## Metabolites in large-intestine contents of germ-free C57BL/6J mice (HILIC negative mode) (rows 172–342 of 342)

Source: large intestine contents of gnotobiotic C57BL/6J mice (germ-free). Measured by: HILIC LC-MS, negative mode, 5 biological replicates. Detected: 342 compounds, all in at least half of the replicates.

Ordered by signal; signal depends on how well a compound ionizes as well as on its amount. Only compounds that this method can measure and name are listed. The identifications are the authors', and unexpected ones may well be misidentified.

Rank,Molecule
172,Prolylglycine
173,Isomaltose
174,3-Hydroxyglutaric acid
175,Tryptophan
176,N-Acetylaspartic acid
177,4-Hydroxyphenyllactic acid
178,Val-Phe
179,Tryptophyl-Leucine
180,Phe-Asp
181,Phe-Ala
182,Thr-Glu
183,Sarcosine
184,Thr-Ala
185,Ser-Glu
186,Glu-Thr
187,Pro-Ile
188,Thr-Phe
189,4-Acetamidobutyric acid
190,Isoleucyl-Phenylalanine
191,Citraconic acid
192,Phenylalanyl-glutamic acid
193,Neodiosmin
194,Phe-Leu
195,Leu-Gln
196,3-Hydroxyhippuric acid
197,Methionyl-Valine
198,Glu-Ser
199,Ile-Met
200,Gly-Lys
201,Pro-Thr
202,Val-Lys
203,Gln-Leu
204,Carbamoyl aspartic acid
205,Pro-Val
206,LPE 16:1
207,Saccharopine
208,Pro-Glu
209,Leu-Lys
210,Gln-Val
211,LPC 20:1
212,LPC 14:0
213,Palatinose
214,gamma-Glutamylglutamic acid
215,Gly-Gly
216,N-Acetylphenylalanine
217,Gly-Thr
218,Ile-Arg
219,Cytidine
220,Tyr-Thr
221,N-Acetylglucosaminylasparagine
222,Gentianose
223,Fumaric acid
224,Xanthosine
225,Pro-Asp
226,Dimethylarginine
227,Thr-Asp
228,Ile-Gly-Ile
229,Trp-Val
230,Leu-Arg
231,Trehalose
232,Gly-Asp
233,4-Hydroxyquinoline-2-carbaldehyde
234,Alanyl-lysine
235,12-HETE
236,Glycyl-Phenylalanine
237,N-Methylglutamic acid
238,LPE 22:6
239,Valyl-Methionine
240,Sucrose
241,Sinapic acid
242,2'-O-Methylinosine
243,Asparaginyl-Alanine
244,Met-Ile
245,16-Hydroxyhexadecanoic acid
246,Melibiose
247,His-Leu
248,2'-Deoxycytidine
249,LPE 18:3
250,Pro-Leu
251,PG 44:12
252,Ser-Ser
253,"3-Oxo-1,8-octanedicarboxylic acid"
254,Lactitol
255,Hexadecanedioic acid
256,Ala-Phe
257,Pimelic acid
258,2-Methylglutaric acid
259,Vanillin
260,Tyrosyl-Valine
261,Tyr-Asp
262,LPE 20:1
263,Sebacic acid
264,Pro-Phe
265,Chenodeoxycholic acid 24-acyl-beta-D-glucuronide
266,Cysteinesulfinic acid
267,Tyr-Glu
268,Docosahexaenoic acid
269,gamma-Glutamylglutamine
270,Formononetin
271,Gln-Ala
272,Asn-Thr
273,Gln-Thr
274,Gly-Pro-Ala
275,Manninotriose
276,Gly-Arg
277,LPC 20:2
278,Ser-Lys
279,LPC 20:4
280,Gly-Ser
281,Gentisic acid
282,Dehydroascorbic acid
283,Val-Arg
284,Leu-Trp
285,Ser-Gly
286,2'-O-Methylcytidine
287,LPC 20:5
288,Ribothymidine
289,Phe-Lys
290,4-Guanidinobutyric acid
291,Lys-Val
292,Thr-Val-Leu
293,Histidyl-Alanine
294,N-Acetylmannosamine
295,Thr-Gly-Thr
296,N-Acetylgalactosamine 4-sulfate
297,Cysteic acid
298,"1,4-Cyclohexanedicarboxylic acid"
299,4-Hydroxyphenylpyruvic acid
300,Asn-Ser
301,Gly-Tyr
302,Met-Thr
303,Met-Gln
304,4-Hydroxy-6-methyl-2-pyrone
305,Pro-Met
306,LPE 20:2
307,5-Hydroxyindole-3-acetic acid
308,Val-His
309,Ala-Arg
310,Ser-Gln
311,LPC 20:3
312,Ser-Met
313,delta-Hydroxylysine
314,Leu-His
315,Asn-Gln
316,alpha-Glutamyl-aspartic acid
317,Asp-Pro
318,Purine
319,N-Acetylornithine
320,Met-Asp
321,Leucyl-Tyrosine
322,Ser-Tyr
323,gamma-Glutamyltyrosine
324,Glu-His
325,His-Gln
326,Phe-Phe
327,Hydroxycitric acid lactone
328,Met-Ser
329,Ser-Gly-Ser
330,Gln-Ser
331,Ala-His
332,Traumatic acid
333,LPE 20:4
334,Swertisin
335,LPE 20:3
336,PG 40:8
337,Dodecanedioic acid
338,His-Asp
339,Cysteine-glutathione disulfide
340,Hypotaurine
341,Thr-His
342,Cholic acid